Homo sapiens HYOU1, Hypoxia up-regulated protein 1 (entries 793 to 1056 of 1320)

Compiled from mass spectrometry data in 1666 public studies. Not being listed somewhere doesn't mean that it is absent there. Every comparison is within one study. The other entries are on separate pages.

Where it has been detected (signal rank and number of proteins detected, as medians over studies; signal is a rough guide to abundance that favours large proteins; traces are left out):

- epidermis [#660 of 1900 (3 studies, 600 to 860)]
- carotid artery [#710 of 2200 (1 study)]
- K029A cells [#1200 of 6600 (1 study)]
- bronchoalveolar lavage fluid [#670 of 1900 (4 studies, 310 to 1300)]
- naive B cells [#880 of 3300 (2 studies, 590 to 1200)]
- substantia nigra [#1100 of 4800 (3 studies, 450 to 1300)]
- frontal lobe [#840 of 3000 (1 study)]
- blood plasma [#470 of 920 (4 studies, 340 to 700)]
- blood serum [#460 of 890 (2 studies, 280 to 640)]
- SNU-475 cells [#500 of 1000 (1 study)]
- subcutaneous adipose tissue [#970 of 3900 (3 studies, 930 to 1700)]
- high-grade glioma [#910 of 3500 (2 studies, 840 to 980)]
- CD3+ T cells [#890 of 3100 (1 study)]
- lung alveoli [#660 of 1700 (1 study)]
- amniotic fluid cells [#680 of 1800 (3 studies, 550 to 1100)]
- embryo [#560 of 1200 (1 study)]
- olfactory bulb [#900 of 3000 (2 studies, 730 to 1100)]
- frontal cortex [#970 of 3500 (6 studies, 320 to 1300)]
- chronic lymphocytic leukemia cells [#1000 of 3800 (3 studies, 520 to 1700)]
- visceral adipose tissue [#800 of 2400 (2 studies, 700 to 900)]
- blood neutrophils [#1000 of 3800 (9 studies, middle half 730 to 1200)]
- ocular surface [#670 of 1600 (1 study)]
- leukocytes [#500 of 880 (1 study)]
- ES-2 cells [#1200 of 4800 (1 study)]
- temporal lobe [#1100 of 3800 (1 study)]
- middle temporal gyrus [#990 of 3200 (1 study)]
- thoracic aorta [#1400 of 6800 (1 study)]
- aortic valve [#1100 of 3800 (1 study)]
- air-liquid interface bronchial epithelial cultures (Homo sapiens with Rhinovirus C) [#760 of 1900 (1 study)]
- sensorimotor cortex [#990 of 3200 (1 study)]
- conventional CD4+ T cells [#960 of 3000 (1 study)]
- stratum corneum [#1000 of 3500 (1 study)]
- neutrophils [#980 of 3100 (4 studies, 700 to 1400)]
- gingiva [#670 of 1400 (1 study)]
- cerebellum [#1100 of 3700 (5 studies, 330 to 1300)]
- SupT1 cells [#870 of 2300 (1 study)]
- A549-ACE2 cells (Homo sapiens with Severe acute respiratory syndrome-related coronavirus) [#1400 of 5700 (1 study)]
- gastric tumor tissue [#710 of 1500 (1 study)]
- epithelial cells [#1000 of 2900 (1 study)]
- parietal cortex [#1200 of 3700 (1 study)]
- trigeminal ganglion [#920 of 2300 (1 study)]
- lymph node [#870 of 2000 (1 study)]
- naive T cells [#1500 of 5400 (1 study)]
- breast lobules [#600 of 900 (1 study)]
- dermis [#1000 of 2500 (2 studies, 690 to 1300)]
- HEK293T cells (Homo sapiens with Human immunodeficiency virus 1) [#610 of 890 (1 study)]
- OE19 cells [#1200 of 3200 (1 study)]
- medulla oblongata [#1100 of 2900 (1 study)]
- right ventricle myocardium [#1000 of 2600 (1 study)]
- skeletal muscle [#1300 of 3700 (6 studies, 810 to 2100)]
- B cells [#1100 of 2900 (3 studies, 940 to 1200)]
- mural thrombus [#870 of 1700 (1 study)]
- occipital cortex [#1300 of 3800 (1 study)]
- amygdala [#920 of 1700 (1 study)]
- epiretinal membrane [#750 of 1200 (1 study)]
- right atrial appendage [#1400 of 3900 (1 study)]
- femoral artery [#1300 of 3600 (1 study)]
- muscle-tendon tissue [#1200 of 3000 (1 study)]
- gingival crevicular fluid (Homo sapiens with microbial community) [#1100 of 2500 (1 study)]
- gastric tumor stroma [#890 of 1500 (1 study)]
- umbilical cord blood [#1100 of 2200 (1 study)]
- white matter [#1400 of 3600 (3 studies, 520 to 1700)]
- gastric tumor tissue immune cells [#920 of 1600 (1 study)]
- interventricular septum [#1700 of 5400 (1 study)]
- intrahepatic cholangiocarcinoma cell lines [#1200 of 2700 (1 study)]
- ovary [#1400 of 3600 (2 studies, 1300 to 1500)]
- urine [#1100 of 1900 (4 studies, 500 to 1300)]
- heart [#1600 of 4200 (3 studies, 560 to 1900)]
- CHP-212 cells [#1100 of 1900 (1 study)]
- infected red blood cells (Plasmodium falciparum with Homo sapiens) [#1100 of 1900 (1 study)]
- intervertebral disc [#970 of 1400 (1 study)]
- cerebellar cortex [#1000 of 1500 (1 study)]
- B-ALL cells [#1200 of 1800 (1 study)]
- anus [#1400 of 2600 (1 study)]
- amnion [#1300 of 2100 (1 study)]
- myocardium [#1600 of 2800 (1 study)]
- soleus muscle [#1800 of 3600 (1 study)]

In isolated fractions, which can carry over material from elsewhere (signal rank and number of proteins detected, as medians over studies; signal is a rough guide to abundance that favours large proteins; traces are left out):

- HEK293T cells, REEP5-positive ER membrane vesicles [#11 of 3700 (1 study)]
- HEK293T cells, SEC61b-positive ER membrane vesicles [#10 of 1700 (1 study)]
- plasma cells, cell surface [#16 of 3500 (1 study)]
- iPSC-derived cortical neurons, insoluble fraction [#27 of 3200 (1 study)]
- HepG2 cells, mitochondria [#23 of 1700 (1 study)]
- RPMI 8226 cells, cell surface [#33 of 2900 (2 studies, 25 to 41)]
- PC-3 cells, membranes [#42 of 4600 (1 study)]
- glioblastoma cells, mitochondria-associated membranes [#56 of 7500 (1 study)]
- KU812 cells, RNA-binding proteome [#32 of 1400 (1 study)]
- retinal pigment epithelium, mitochondria-enriched fraction [#59 of 4100 (1 study)]
- HEK293T cells, microsomes [#76 of 6400 (1 study)]
- AMO-1 cells, cell surface [#52 of 2600 (3 studies, 30 to 75)]
- Huh7 cells, cytoplasm [#79 of 5700 (1 study)]
- U2OS cells, mitochondria [#48 of 2100 (1 study)]
- metastatic melanoma tissue, extracellular vesicles [#86 of 6000 (1 study)]
- HEK293T cells, gel filtration complex fractions [#44 of 1500 (1 study)]
- MM.1S cells, cell surface [#62 of 2900 (1 study)]
- L363 cells, cell surface [#70 of 3000 (1 study)]
- MCF7 cells, membrane and organelle fraction [#55 of 1800 (1 study)]
- adipocytes, mitochondria [#60 of 2000 (1 study)]
- SUP-B15 cells, cell surface [#67 of 2300 (1 study)]
- BV-173 cells, cell surface [#70 of 2500 (1 study)]
- fibroblasts, organelles [#120 of 6700 (1 study)]
- fibroblasts, organelles (Homo sapiens with Murine respirovirus) [#130 of 6700 (1 study)]
- ARH-77 cells, cell surface [#77 of 2500 (1 study)]
- K562 cells, NP-40-soluble fraction [#120 of 5400 (1 study)]
- EBV B lymphoblastoid cells, cell surface [#84 of 2700 (1 study)]
- K562 cells, mitochondria soluble fraction [#77 of 2200 (1 study)]
- myeloma plasma cells, cell surface [#75 of 2000 (1 study)]
- K562 cells, mitochondria [#94 of 3100 (1 study)]
- liver, microsomes [#110 of 3800 (1 study)]
- MDS-L cells, nucleus [#91 of 2400 (1 study)]
- pancreatic cancer cell lines, cell surface [#110 of 3600 (1 study)]
- K562 cells, lysosomes [#120 of 3700 (1 study)]
- RS4;11 cells, cell surface [#100 of 2600 (1 study)]
- NB-EBC1 cells, plasma membrane [#140 of 5000 (1 study)]
- HCT116 cells, cytoplasm [#110 of 3000 (2 studies, 41 to 180)]
- SH-SY5Y cells, cell surface [#98 of 2300 (1 study)]
- NCI-H358 cells in decellularized lung scaffold, extracellular matrix extract (Homo sapiens with Rattus norvegicus) [#120 of 3000 (1 study)]
- SH-SY5Y cells, mitochondria [#120 of 3000 (1 study)]
- substantia nigra pars compacta, neuromelanin granules [#78 of 1200 (1 study)]
- K562 cells, lysosomal insoluble fraction [#150 of 3600 (1 study)]
- fibroblasts, nucleus (Homo sapiens with Murine respirovirus) [#210 of 6600 (1 study)]
- fibroblasts, nucleus [#210 of 6600 (1 study)]
- neuroblastoma xenograft, plasma membrane [#170 of 4300 (1 study)]
- cancer-associated fibroblasts, culture medium [#170 of 4100 (1 study)]
- HEK293 cells, soluble fraction [#170 of 4300 (1 study)]
- KM12L4a cells, culture medium [#140 of 2700 (1 study)]
- HF-TERT fibroblasts, cell surface (Homo sapiens with human cytomegalovirus) [#110 of 1700 (1 study)]
- colorectal cancer cell lines, culture medium [#170 of 4100 (1 study)]
- THP-1 macrophages, lipid droplets [#110 of 1600 (1 study)]
- lung cancer cell lines, culture medium [#180 of 4100 (1 study)]
- JEG-3 cells, extracellular vesicles [#110 of 1600 (1 study)]
- Ewing sarcoma xenograft tumors, plasma membrane (Homo sapiens with Mus musculus) [#120 of 1800 (1 study)]
- NCI-H2081 cells, culture medium [#110 of 1400 (1 study)]
- U2OS cells, mitochondria-enriched membranes [#190 of 3900 (1 study)]
- TOM-1 cells, cell surface [#140 of 2300 (1 study)]
- fibroblasts, mitochondria [#150 of 2300 (1 study)]
- HEK293T cells, mitochondria [#160 of 2800 (2 studies, 140 to 180)]
- HEK293T cells, culture medium [#120 of 1600 (1 study)]
- N/TERT keratinocytes, cell surface [#170 of 2800 (1 study)]
- KG-1a cells, SMA-resistant membranes [#160 of 2700 (1 study)]
- HBEC34-KT cells, culture medium [#120 of 1400 (1 study)]
- engineered vascular tissue, ECM-enriched extract (guanidine) [#290 of 7800 (1 study)]
- HCT116 cells, membranes [#180 of 3100 (2 studies, 130 to 240)]
- PANC-1 cells, culture medium [#130 of 1600 (3 studies, 120 to 330)]
- WI-26 fibroblasts, culture medium [#150 of 2000 (1 study)]
- HEK293T cells, lysosomes [#190 of 2700 (1 study)]
- SiHa cells, cytoplasm [#170 of 2200 (1 study)]
- HEK293F cells, microsomes [#220 of 3500 (1 study)]
- cerebral cortex, synaptoneurosomes [#270 of 5400 (1 study)]
- SW1573 cells, culture medium [#110 of 970 (1 study)]
- engineered vascular tissue, soluble extract [#330 of 8100 (1 study)]
- appendix, lysosome-enriched fraction [#170 of 2100 (1 study)]
- SK-BR-3 cells, membranes [#190 of 2500 (1 study)]
- MIHA cells, extracellular vesicles [#160 of 1800 (1 study)]
- LNCaP cells, extracellular vesicles [#240 of 3800 (1 study)]
- MOLM-13 cells, mitochondria [#180 of 2100 (1 study)]
- SK-N-BE(2)-C cells, plasma membrane [#280 of 4900 (1 study)]
- Caco-2 cells, membranes [#200 of 2600 (1 study)]
- glomerulus, cellular fraction [#190 of 2300 (1 study)]
- virions (Human betaherpesvirus 5 with Homo sapiens) [#190 of 2300 (2 studies, 120 to 270)]
- SH-SY5Y cells, extracellular neuromelanin-like granules [#180 of 1900 (1 study)]
- angular gyrus, sarkosyl-insoluble fraction [#370 of 7500 (1 study)]
- kidney organoids, cellular fraction [#270 of 4100 (1 study)]
- BxPC-3 cells, culture medium [#220 of 2600 (1 study)]
- SEM cells, cell surface [#210 of 2400 (1 study)]
- induced pluripotent stem cells, mitochondria-enriched membranes [#250 of 3300 (1 study)]
- HEK293T cells, FUS droplets [#220 of 2400 (1 study)]
- pancreatic cancer stem cells, culture medium [#170 of 1400 (1 study)]
- KOPN-8 cells, cell surface [#210 of 2100 (1 study)]
- cardiac progenitor cells, extracellular vesicles [#150 of 1100 (1 study)]
- BEL-1 cells, cell surface [#220 of 2300 (1 study)]
- pancreatic cancer cell lines, culture medium [#250 of 2900 (2 studies, 170 to 330)]
- pancreatic ductal adenocarcinoma cells, secretome [#260 of 3100 (1 study)]
- HPDE cells, culture medium [#210 of 2000 (1 study)]
- umbilical vein endothelial cells, mitochondria [#250 of 2900 (1 study)]
- MIA PaCa-2 cells, soluble fraction [#210 of 2000 (1 study)]
- REH cells, cell surface [#230 of 2300 (1 study)]
- NGP cells, plasma membrane [#350 of 5500 (1 study)]
- MHCC97L cells, extracellular vesicles [#180 of 1500 (1 study)]
- SUIT-2 cells, culture medium [#210 of 1900 (1 study)]
- spinal cord, synaptoneurosomes [#360 of 5500 (1 study)]
- colorectal cancer organoids, culture medium [#300 of 3700 (1 study)]
- iPSC-derived astrocytes, extracellular vesicles (Homo sapiens with JC polyomavirus) [#300 of 3600 (1 study)]
- BEAS-2B cells, cytoplasm [#310 of 3800 (1 study)]
- U2OS cells, mitochondrial membranes [#300 of 3600 (1 study)]
- NCCIT cells, membranes [#300 of 3400 (1 study)]
- kidney organoids, extracellular matrix [#300 of 3500 (1 study)]
- umbilical vein endothelial cells, mitochondria (Homo sapiens with Acinetobacter baumannii) [#260 of 2600 (1 study)]
- MDA-MB-231 cells, culture medium [#260 of 2500 (2 studies, 120 to 400)]
- H1703 cells, culture medium [#180 of 1100 (1 study)]
- primary NK cells, extracellular vesicles [#220 of 1700 (1 study)]
- HCT116 cells, nucleus [#350 of 4100 (2 studies, 120 to 570)]
- kidney tubulointerstitium, cellular fraction [#240 of 2000 (1 study)]
- stomach, ultrafiltrate below 10 kDa [#230 of 1700 (1 study)]
- IMR-90 cells, soluble fraction [#470 of 7100 (1 study)]
- fetal cortex cerebroids, soluble ECM fraction [#300 of 2800 (1 study)]
- MDA-MB-231 cells, membranes [#370 of 4300 (1 study)]
- IMR-5 cells, plasma membrane [#390 of 4500 (1 study)]
- blood plasma, depleted of abundant proteins [#230 of 1600 (7 studies, 100 to 730)]
- HEK293 cells, mitochondria [#310 of 2900 (7 studies, 120 to 440)]
- brain microvascular endothelial cells, extracellular vesicles [#310 of 2900 (1 study)]
- trophectoderm stem cells, cell surface [#180 of 1000 (1 study)]
- vascular smooth muscle cells, extracellular matrix [#130 of 480 (1 study)]
- iPSC-derived astrocytes, extracellular vesicles [#360 of 3600 (1 study)]
- keratinocytes, culture medium [#240 of 1600 (1 study)]
- AGS cells, extracellular vesicles [#230 of 1400 (1 study)]
- K562 cells, mitochondria insoluble fraction [#320 of 2700 (1 study)]
- fibroblasts, mitochondria-enriched membranes [#340 of 3100 (1 study)]
- HUVEC, culture medium [#340 of 3100 (1 study)]
- amniotic epithelial cells, culture medium [#180 of 890 (1 study)]
- T-47D cells, extracellular vesicles [#160 of 690 (1 study)]
- Kelly cells, plasma membrane [#360 of 3400 (1 study)]
- frontal cortex, sarkosyl-insoluble fraction [#170 of 720 (1 study)]
- cerebral cortex, microvessels [#490 of 6100 (1 study)]
- H522 cells, culture medium [#220 of 1300 (1 study)]
- LAPC-4 cells, extracellular vesicles [#480 of 5600 (1 study)]
- amniotic mesenchymal stem cells, culture medium [#200 of 970 (1 study)]
- liver, low-speed pellet [#390 of 3600 (1 study)]
- IMR-90 cells, lysosomes [#230 of 1300 (1 study)]
- PC-3 cells, extracellular vesicles [#390 of 3600 (1 study)]
- hippocampus, RIPA buffer extract [#420 of 4200 (1 study)]
- skin, amyloid fibril extract [#280 of 1900 (1 study)]
- AGS cells, extracellular vesicles (Homo sapiens with Helicobacter pylori) [#260 of 1600 (1 study)]
- ARPE-19 cells, late endosomes [#320 of 2400 (1 study)]
- pancreatic cancer cells, culture medium [#240 of 1300 (1 study)]
- NLF cells, plasma membrane [#440 of 4300 (1 study)]
- MIA PaCa-2 cells, culture medium [#340 of 2500 (3 studies, 110 to 640)]
- RPE1 cells, DNA-protein cross-links [#320 of 2200 (1 study)]
- angular gyrus, Sarkosyl-soluble fraction [#430 of 4000 (1 study)]
- iPSC-derived astrocytes, culture medium [#380 of 3100 (1 study)]
- DOK cells, migrasomes [#320 of 2300 (1 study)]
- bronchial epithelial cells, mucus [#440 of 4000 (1 study)]
- aortic valve, extracellular vesicles [#210 of 900 (1 study)]
- HL-60 cells, SMA-resistant membranes [#260 of 1400 (1 study)]
- fetal cortex cerebroids, cellular CHAPS-soluble fraction [#370 of 2700 (1 study)]
- NBL-S cells, plasma membrane [#500 of 4800 (1 study)]
- SK-N-AS cells, plasma membrane [#470 of 4400 (1 study)]
- JEG-3 cells, extracellular vesicles (Homo sapiens with Zika virus) [#290 of 1600 (1 study)]
- brain microvessels, microvessels [#290 of 1600 (1 study)]
- 16HBE14o- cells, microvesicles [#460 of 3800 (1 study)]
- A549 cells, early endosomes (Homo sapiens with Influenza A virus) [#650 of 7400 (1 study)]
- SH-SY5Y cells, plasma membrane [#510 of 4600 (1 study)]
- foreskin fibroblasts, cytoplasm [#580 of 5900 (1 study)]
- blood plasma, extracellular vesicles [#340 of 1900 (2 studies, 73 to 600)]
- MT-2 cells, culture medium (Homo sapiens with human T-lymphotropic virus 1) [#230 of 830 (1 study)]
- pancreatic cancer cell lines, nucleus [#430 of 2800 (1 study)]
- PLB-985 cells, extracellular vesicles [#320 of 1500 (1 study)]
- HEK293T cells, extracellular vesicles [#380 of 2100 (3 studies, 270 to 400)]
- trophectoderm stem cells, extracellular vesicles [#390 of 2300 (1 study)]
- breast fibroblasts, extracellular vesicles [#360 of 1900 (1 study)]
- PANC-1 cells, extracellular vesicles [#420 of 2500 (1 study)]
- nasal epithelial cells, mucus [#520 of 4000 (1 study)]
- MDA-MB-231 cells, extracellular vesicles [#360 of 1800 (4 studies, 190 to 550)]
- HNSCC cell lines, culture medium [#460 of 3000 (1 study)]
- 1411H cells, culture medium [#270 of 990 (1 study)]
- virions (Zaire ebolavirus with Homo sapiens) [#490 of 3300 (1 study)]
- trophectoderm stem cells, nanovesicles [#390 of 2100 (1 study)]
- carotid atherosclerotic plaque, extracellular vesicles [#260 of 900 (1 study)]
- fibroblasts, culture medium [#350 of 1700 (1 study)]
- HAP1 cells, mitochondria [#450 of 2700 (1 study)]
- HUVEC, extracellular matrix deposit [#360 of 1700 (1 study)]
- cerebrospinal fluid, bead-enriched fraction [#330 of 1500 (1 study)]
- MCF7 cells, nucleus [#270 of 980 (1 study)]
- 3D bone model, culture medium [#410 of 2300 (1 study)]
- lung adenocarcinoma cell lines, membranes [#410 of 2200 (1 study)]